## C4B63_7g210, Alba domain-containing protein in Trypanosoma cruzi

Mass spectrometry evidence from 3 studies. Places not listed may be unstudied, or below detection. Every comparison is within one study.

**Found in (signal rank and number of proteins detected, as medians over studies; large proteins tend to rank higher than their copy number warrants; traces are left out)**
* trypomastigotes | no. 68 of 2300 (1 study)

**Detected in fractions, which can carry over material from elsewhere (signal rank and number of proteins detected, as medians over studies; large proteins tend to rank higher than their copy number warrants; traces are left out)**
* cultured cells, soluble fraction | no. 150 of 2000 (1 study)

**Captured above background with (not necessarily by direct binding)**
* anti-eIF4E4 IP vs control IgG IP, nutritional stress, in immunoprecipitates from Trypanosoma cruzi Dm28c epimastigote lysates: 2.2× (n=2)
* eIF4E3-GFP pull-down vs GFP alone, nutritional stress, in tag pull-downs from Trypanosoma cruzi Dm28c epimastigotes expressing GFP-tagged proteins: 2.3× (n=3)